FH, Fumarate hydratase, Canis lupus

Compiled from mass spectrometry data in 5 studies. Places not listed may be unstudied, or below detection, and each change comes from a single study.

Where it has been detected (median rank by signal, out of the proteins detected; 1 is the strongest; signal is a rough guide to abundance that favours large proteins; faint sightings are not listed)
  endothelial colony-forming cells; #1000 of 7200 (1 study)
  SI-6 cells (Canis lupus familiaris with Influenza A virus); #640 of 1300 (1 study)
  MDCK cells (Canis lupus familiaris with Influenza A virus); #680 of 1300 (1 study)
  mammary tumor; #1200 of 2000 (1 study)

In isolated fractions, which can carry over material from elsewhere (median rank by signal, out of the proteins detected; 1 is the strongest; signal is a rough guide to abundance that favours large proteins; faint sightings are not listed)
  cecum, mucus; #280 of 2700 (1 study)
  distal colon, mucus; #350 of 3600 (1 study)
  duodenum, mucus; #340 of 3300 (1 study)
  jejunum, mucus; #350 of 3500 (1 study)
  proximal colon, mucus; #340 of 3200 (1 study)
  ileum, mucus; #350 of 3100 (1 study)

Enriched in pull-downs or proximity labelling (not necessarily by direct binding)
  anti-GFP pull-downs from MDCK-C7 cells expressing tagged human claudins or GFP | claudin 2 pull-down vs GFP alone | 2.7-fold (n=4)
  anti-GFP pull-downs from MDCK-C7 cells expressing tagged human claudins or GFP | claudin 24 pull-down vs GFP alone | 2.7-fold (n=4)